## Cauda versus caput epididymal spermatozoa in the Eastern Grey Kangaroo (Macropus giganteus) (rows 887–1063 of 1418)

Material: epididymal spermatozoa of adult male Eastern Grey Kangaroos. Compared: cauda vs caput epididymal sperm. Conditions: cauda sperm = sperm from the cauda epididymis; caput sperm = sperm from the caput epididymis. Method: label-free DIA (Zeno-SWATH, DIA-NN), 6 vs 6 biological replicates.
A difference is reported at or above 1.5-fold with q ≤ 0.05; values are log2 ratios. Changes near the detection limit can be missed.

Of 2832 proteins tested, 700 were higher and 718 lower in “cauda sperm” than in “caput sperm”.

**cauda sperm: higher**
gene	name	matched species	log2 ratio	same direction in
NME7	Nucleoside diphosphate kinase homolog 7	Vombatus ursinus	+1.0	6/6
NFS1	Cysteine desulfurase	Vombatus ursinus	+1.0	6/6
SEL1L2	Protein sel-1 homolog 2	Phascolarctos cinereus	+1.0	4/4
FAM162A	Protein FAM162A	Vombatus ursinus	+1.0	6/6
SEPT7	Septin	Phascolarctos cinereus	+1.0	6/6
ACADS	Short-chain specific acyl-CoA dehydrogenase, mitochondrial	Phascolarctos cinereus	+1.0	6/6
UQCRQ	Cytochrome b-c1 complex subunit 8	Vombatus ursinus	+1.0	6/6
DMAC2L	Distal membrane arm assembly component 2 like	Vombatus ursinus	+1.0	6/6
CCDC189	Coiled-coil domain-containing protein 189 isoform X1	Phascolarctos cinereus	+1.0	6/6
ATP2B4	Plasma membrane calcium-transporting ATPase 1	Phascolarctos cinereus	+1.0	6/6
ATP5PD	ATP synthase peripheral stalk subunit d, mitochondrial	Vombatus ursinus	+1.0	6/6
TEKT2	Tektin	Phascolarctos cinereus	+1.0	6/6
HDHD5	Haloacid dehalogenase-like hydrolase domain-containing 5	Vombatus ursinus	+1.0	6/6
CMPK1	UMP-CMP kinase	Vombatus ursinus	+1.0	6/6
RMDN1	Regulator of microtubule dynamics protein 1	Vombatus ursinus	+1.0	6/6
CFAP263	Cilia- and flagella-associated protein 263	Vombatus ursinus	+1.0	4/4
SH3GLB1	Endophilin-B1	Vombatus ursinus	+1.0	6/6
EFCAB5	LOW QUALITY PROTEIN: EF-hand calcium-binding domain-containing protein 5	Phascolarctos cinereus	+1.0	5/5
TEKT4	Tektin	Vombatus ursinus	+1.0	6/6
GPCPD1	Glycerophosphocholine phosphodiesterase GPCPD1	Phascolarctos cinereus	+1.0	4/4
TXNRD2	thioredoxin-disulfide reductase (NADPH)	Phascolarctos cinereus	+1.0	6/6
UQCC1	Ubiquinol-cytochrome c reductase complex assembly factor 1	Vombatus ursinus	+1.0	6/6
LETM1	Mitochondrial proton/calcium exchanger protein	Vombatus ursinus	+0.9	6/6
DNAH1	Dynein axonemal heavy chain 1	Phascolarctos cinereus	+0.9	5/5
CAND1	Cullin associated and neddylation dissociated 1	Vombatus ursinus	+0.9	6/6
C2CD6	Amyotrophic lateral sclerosis 2 chromosomal region candidate gene 11 protein isoform X1	Phascolarctos cinereus	+0.9	6/6
CFAP96	Cilia-and flagella-associated protein 96	Vombatus ursinus	+0.9	5/5
SLC25A34	Solute carrier family 25 member 34	Phascolarctos cinereus	+0.9	6/6
DLAT	Acetyltransferase component of pyruvate dehydrogenase complex	Vombatus ursinus	+0.9	6/6
LOC114047018	Glucose-6-phosphate isomerase	Vombatus ursinus	+0.9	6/6
NDUFAB1	Acyl carrier protein	Vombatus ursinus	+0.9	6/6
HDAC11	Histone deacetylase 11	Vombatus ursinus	+0.9	6/6
DNAH5	Dynein heavy chain 5, axonemal isoform X1	Phascolarctos cinereus	+0.9	3/3
PFN3	Profilin	Phascolarctos cinereus	+0.9	6/6
IQCG	Dynein regulatory complex protein 9	Vombatus ursinus	+0.9	4/4
NIF3L1	NIF3-like protein 1	Phascolarctos cinereus	+0.9	4/4
PPP2R5A	Serine/threonine-protein phosphatase 2A 56 kDa regulatory subunit	Phascolarctos cinereus	+0.9	6/6
TUBB	Tubulin beta chain	Vombatus ursinus	+0.9	6/6
SDHD	Succinate dehydrogenase [ubiquinone] cytochrome b small subunit	Vombatus ursinus	+0.9	3/3
KIAA1257	Uncharacterized protein KIAA1257 homolog isoform X1	Phascolarctos cinereus	+0.9	3/3
CFAP61	Cilia- and flagella-associated protein 61 isoform X2	Phascolarctos cinereus	+0.9	5/5
SCIN	Macrophage-capping protein	Phascolarctos cinereus	+0.9	4/5
SEPT12	Septin-12 isoform X1	Phascolarctos cinereus	+0.9	6/6
LOC114038963	Serpin domain-containing protein	Vombatus ursinus	+0.9	5/6
PHPT1	14 kDa phosphohistidine phosphatase	Vombatus ursinus	+0.9	6/6
RAB32	Ras-related protein Rab	Phascolarctos cinereus	+0.9	6/6
FAM166A	Protein FAM166A isoform X2	Phascolarctos cinereus	+0.9	6/6
ZC2HC1B	Zinc finger C2HC domain-containing protein 1B isoform X2	Phascolarctos cinereus	+0.9	6/6
SPEF2	Sperm flagellar protein 2 isoform X1	Phascolarctos cinereus	+0.9	4/4
MAB21L3	Mab-21 like 3	Vombatus ursinus	+0.9	4/4
DRC7	Dynein regulatory complex subunit 7	Vombatus ursinus	+0.9	5/5
VAMP3	Vesicle associated membrane protein 3	Vombatus ursinus	+0.9	5/6
AKR1B1	aldose reductase	Vombatus ursinus	+0.9	6/6
SPMIP5	Sperm-associated microtubule inner protein 5 domain-containing protein	Vombatus ursinus	+0.9	6/6
UBA1	Ubiquitin-like modifier-activating enzyme 1	Phascolarctos cinereus	+0.9	6/6
MRPS36	28S ribosomal protein S36, mitochondrial isoform X1	Phascolarctos cinereus	+0.9	6/6
ACSS1	Acetyl-coenzyme A synthetase	Vombatus ursinus	+0.9	6/6
LOC110219406	Tubulin alpha chain	Phascolarctos cinereus	+0.9	6/6
UBA6	Ubiquitin-like modifier-activating enzyme 6	Vombatus ursinus	+0.9	6/6
TBC1D24	TBC1 domain family member 24	Phascolarctos cinereus	+0.9	4/4
SLC25A32	Solute carrier family 25 member 32	Vombatus ursinus	+0.9	6/6
OGDHL	2-oxoglutarate dehydrogenase-like, mitochondrial	Vombatus ursinus	+0.9	6/6
SYNGR2	Synaptogyrin	Vombatus ursinus	+0.9	5/6
TEKT1	Tektin	Phascolarctos cinereus	+0.9	6/6
RAB2B	Ras-related protein Rab-2B	Phascolarctos cinereus	+0.9	6/6
PPP3R1	Protein phosphatase 3 regulatory subunit B, alpha	Vombatus ursinus	+0.9	6/6
LOC114040506	Malate dehydrogenase	Vombatus ursinus	+0.9	6/6
FAAH2	fatty acid amide hydrolase	Vombatus ursinus	+0.9	3/3
LOC110208348	Prostaglandin reductase 2	Phascolarctos cinereus	+0.9	6/6
MIX23	Protein MIX23	Vombatus ursinus	+0.9	4/4
UBTD2	Ubiquitin domain-containing protein 2	Phascolarctos cinereus	+0.9	5/6
UGP2	UTP--glucose-1-phosphate uridylyltransferase	Vombatus ursinus	+0.9	6/6
PDHB	Pyruvate dehydrogenase E1 component subunit beta	Vombatus ursinus	+0.9	6/6
HTRA2	Serine protease HTRA2, mitochondrial	Vombatus ursinus	+0.9	6/6
FDX2	Ferredoxin-2, mitochondrial	Vombatus ursinus	+0.9	6/6
RIBC2	RIB43A-like with coiled-coils protein 2	Phascolarctos cinereus	+0.9	5/5
NDUFB4	NADH dehydrogenase [ubiquinone] 1 beta subcomplex subunit 4	Vombatus ursinus	+0.9	6/6
GSK3A	[tau protein] kinase	Vombatus ursinus	+0.9	6/6
TSNAXIP1	Translin associated factor X interacting protein 1	Vombatus ursinus	+0.9	3/3
PRNP	Major prion protein	Phascolarctos cinereus	+0.9	3/3
ATP2B1	Calcium-transporting ATPase	Vombatus ursinus	+0.9	6/6
OGDH	2-oxoglutarate dehydrogenase complex component E1	Vombatus ursinus	+0.9	6/6
ALDH6A1	Methylmalonate-semialdehyde/malonate-semialdehyde dehydrogenase [acylating], mitochondrial	Vombatus ursinus	+0.9	6/6
GGACT	Gamma-glutamylaminecyclotransferase	Phascolarctos cinereus	+0.9	6/6
CCDC146	Coiled-coil domain-containing protein 146	Phascolarctos cinereus	+0.9	5/5
UBAC1	Ubiquitin-associated domain-containing protein 1	Vombatus ursinus	+0.9	6/6
TEFM	Transcription elongation factor, mitochondrial	Phascolarctos cinereus	+0.8	3/3
LOC110198361	Filaggrin-2-like	Phascolarctos cinereus	+0.8	6/6
UCHL3	Ubiquitin carboxyl-terminal hydrolase	Phascolarctos cinereus	+0.8	6/6

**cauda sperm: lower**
gene	protein	organism	log2 ratio	same direction in
PLEC	Plectin	Phascolarctos cinereus	-0.9	2/2
TSFM	Elongation factor Ts, mitochondrial	Vombatus ursinus	-0.9	6/6
HNRNPA3	Heterogeneous nuclear ribonucleoprotein A3	Phascolarctos cinereus	-0.9	5/6
U2AF2	Splicing factor U2AF subunit	Vombatus ursinus	-0.9	5/5
MOGS	Mannosyl-oligosaccharide glucosidase	Phascolarctos cinereus	-0.9	6/6
CLTA	Clathrin light chain	Phascolarctos cinereus	-0.9	6/6
RBM47	RNA-binding protein 47	Vombatus ursinus	-0.9	5/5
SDR39U1	Short chain dehydrogenase/reductase family 39U member 1	Vombatus ursinus	-0.9	6/6
PAFAH1B3	Platelet-activating factor acetylhydrolase IB subunit alpha1	Vombatus ursinus	-0.9	6/6
ANXA13	Annexin	Vombatus ursinus	-0.9	6/6
EIF3G	Eukaryotic translation initiation factor 3 subunit G	Vombatus ursinus	-0.9	6/6
EXOC2	Exocyst complex component 2	Vombatus ursinus	-0.9	3/3
RPS10	40S ribosomal protein S10	Phascolarctos cinereus	-0.9	6/6
GANAB	Neutral alpha-glucosidase AB	Vombatus ursinus	-0.9	6/6
API5	Apoptosis inhibitor 5	Vombatus ursinus	-0.9	4/4
EXOC6B	Exocyst complex component	Vombatus ursinus	-0.9	3/3
GMDS	GDP-mannose 4,6 dehydratase	Vombatus ursinus	-0.9	6/6
EIF3A	Eukaryotic translation initiation factor 3 subunit A	Vombatus ursinus	-0.9	6/6
CANX	Calnexin	Phascolarctos cinereus	-0.9	6/6
LOC110219893	Golgi pH regulator	Phascolarctos cinereus	-0.9	5/5
PROM1	Prominin-1 isoform X1	Phascolarctos cinereus	-0.9	5/5
SRP14	Signal recognition particle 14 kDa protein	Vombatus ursinus	-0.9	6/6
MMS19	MMS19 nucleotide excision repair protein	Vombatus ursinus	-0.9	5/5
ARSD	Arylsulfatase D	Vombatus ursinus	-0.9	4/4
EIF3L	Eukaryotic translation initiation factor 3 subunit L	Vombatus ursinus	-0.9	6/6
SEC31A	Protein transport protein Sec31A	Vombatus ursinus	-0.9	5/5
RPSA	Small ribosomal subunit protein uS2	Vombatus ursinus	-0.9	6/6
HNRNPUL1	Heteroous nuclear ribonucleoprotein U like 1	Vombatus ursinus	-0.9	5/5
RPL5	Large ribosomal subunit protein uL18	Phascolarctos cinereus	-0.9	6/6
NACA	Nascent polypeptide-associated complex subunit alpha	Phascolarctos cinereus	-0.9	6/6
TLN1	Talin 1	Vombatus ursinus	-0.9	6/6
MAPK3	Mitogen-activated protein kinase	Vombatus ursinus	-0.9	6/6
RPL11	Large ribosomal subunit protein uL5	Vombatus ursinus	-0.9	5/6
PDCD6IP	Programmed cell death 6-interacting protein	Phascolarctos cinereus	-0.9	6/6
ZMPSTE24	CAAX prenyl protease	Vombatus ursinus	-0.9	6/6
EIF3B	Eukaryotic translation initiation factor 3 subunit B	Vombatus ursinus	-0.9	5/5
ACOX1	Peroxisomal acyl-coenzyme A oxidase 1	Phascolarctos cinereus	-0.9	4/5
DYNC1I2	Cytoplasmic dynein 1 intermediate chain 2	Vombatus ursinus	-0.9	5/6
EIF3K	Eukaryotic translation initiation factor 3 subunit K	Vombatus ursinus	-0.9	6/6
LOC110218243	Glutathione S-transferase	Phascolarctos cinereus	-0.9	5/6
PFN1	Profilin	Vombatus ursinus	-0.9	6/6
EIF3I	Eukaryotic translation initiation factor 3 subunit I	Phascolarctos cinereus	-0.8	6/6
RPL19	Ribosomal protein L19	Vombatus ursinus	-0.8	5/6
RPS9	Small ribosomal subunit protein uS4	Phascolarctos cinereus	-0.8	6/6
EIF3D	Eukaryotic translation initiation factor 3 subunit D	Vombatus ursinus	-0.8	6/6
LOC110218028	40S ribosomal protein S4	Phascolarctos cinereus	-0.8	6/6
EHD1	EH domain-containing protein 1	Phascolarctos cinereus	-0.8	6/6
EIF5A	Eukaryotic translation initiation factor 5A	Phascolarctos cinereus	-0.8	6/6
GNL1	Guanine nucleotide-binding protein-like 1	Vombatus ursinus	-0.8	6/6
ATP2A2	Calcium-transporting ATPase	Vombatus ursinus	-0.8	6/6
LOC110209798	Albumin	Phascolarctos cinereus	-0.8	5/5
GALE	UDP-glucose 4-epimerase	Vombatus ursinus	-0.8	4/5
AHNAK	LOW QUALITY PROTEIN: neuroblast differentiation-associated protein AHNAK	Phascolarctos cinereus	-0.8	6/6
TMED5	Transmembrane p24 trafficking protein 5	Vombatus ursinus	-0.8	4/4
RPS2	Small ribosomal subunit protein uS5	Phascolarctos cinereus	-0.8	5/6
DDX3X	RNA helicase	Phascolarctos cinereus	-0.8	6/6
EIF3E	Eukaryotic translation initiation factor 3 subunit E	Phascolarctos cinereus	-0.8	6/6
RPS20	Small ribosomal subunit protein uS10	Phascolarctos cinereus	-0.8	5/6
CTSC	Dipeptidyl peptidase 1	Phascolarctos cinereus	-0.8	5/6
MSTO1	Protein misato homolog 1	Vombatus ursinus	-0.8	5/6
VPS26A	VPS26 retromer complex component A	Vombatus ursinus	-0.8	6/6
TMX4	Thioredoxin related transmembrane protein 4	Vombatus ursinus	-0.8	6/6
ACTR1A	Beta-centractin	Vombatus ursinus	-0.8	6/6
USP14	Ubiquitin carboxyl-terminal hydrolase	Phascolarctos cinereus	-0.8	6/6
PGRMC1	Membrane-associated progesterone receptor component 1	Vombatus ursinus	-0.8	5/6
HNRNPA2B1	Heterogeneous nuclear ribonucleoproteins A2/B1	Phascolarctos cinereus	-0.8	5/6
CTSB	Cathepsin B	Vombatus ursinus	-0.8	5/6
DUSP3	Dual specificity protein phosphatase	Phascolarctos cinereus	-0.8	5/6
LOC114028504	ER membrane protein complex subunit 1	Vombatus ursinus	-0.8	6/6
CPQ	Carboxypeptidase Q	Phascolarctos cinereus	-0.8	5/6
PRKAA1	5'-AMP-activated protein kinase catalytic subunit alpha-1	Vombatus ursinus	-0.8	4/4
USP9X	ubiquitinyl hydrolase 1	Phascolarctos cinereus	-0.8	5/5
RPL10	60S ribosomal protein L10	Phascolarctos cinereus	-0.8	5/6
CPT2	Carnitine O-palmitoyltransferase 2, mitochondrial	Vombatus ursinus	-0.8	6/6
SEC63	Translocation protein SEC63 homolog	Phascolarctos cinereus	-0.8	6/6
SPTBN1	Spectrin beta chain	Phascolarctos cinereus	-0.8	6/6
CRABP1	Cellular retinoic acid-binding protein 1	Phascolarctos cinereus	-0.8	4/5
HSPB1	Heat shock protein beta-1	Vombatus ursinus	-0.8	5/5
ANK3	Ankyrin-3 isoform X1	Phascolarctos cinereus	-0.8	4/5
PGM2	Phosphoglucomutase-2	Phascolarctos cinereus	-0.8	6/6
RPS27L	40S ribosomal protein S27	Phascolarctos cinereus	-0.8	5/6
HSP90AA1	Heat shock protein 90 alpha family class A member 1	Vombatus ursinus	-0.8	6/6
LOC110213584	glutathione transferase	Phascolarctos cinereus	-0.8	6/6
AGTRAP	Angiotensin II receptor associated protein	Vombatus ursinus	-0.8	5/5
NAP1L1	Nucleosome assembly protein 1-like 1 isoform X1	Phascolarctos cinereus	-0.8	5/6
SYVN1	E3 ubiquitin-protein ligase synoviolin	Vombatus ursinus	-0.8	6/6
GDPD1	Glycerophosphodiester phosphodiesterase domain containing 1	Vombatus ursinus	-0.8	5/6
PEA15	Astrocytic phosphoprotein PEA-15	Vombatus ursinus	-0.8	4/4